== Caenorhabditis elegans CELE_F53F8.4 Domain of unknown function DB domain-containing protein ==

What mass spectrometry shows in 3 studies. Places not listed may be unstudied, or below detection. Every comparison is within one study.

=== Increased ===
  whole L1 larvae of Caenorhabditis elegans (wild type N2); UV-B (60 mJ/cm2, 6 h) vs mock treatment: 4.3x (n=5)
  whole L1 larvae of Caenorhabditis elegans lin-52(n771) mutants; UV-B (60 mJ/cm2, 6 h) vs mock treatment: 4.6x (n=5)

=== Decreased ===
  1-day-old adult Caenorhabditis elegans sek-1 mutant worms; cisplatin (300 ug/ml, 6 h) vs untreated, in sek-1 mutants: 1.6x (n=4)

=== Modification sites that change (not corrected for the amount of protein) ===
  S110 phosphorylation (O62261): L1 larvae of Caenorhabditis elegans; daf-15 knockdown vs control: 2.5x higher (n=10)
  S111 phosphorylation (O62261): L1 larvae of Caenorhabditis elegans; daf-15 knockdown vs control: 2.2x higher (n=10)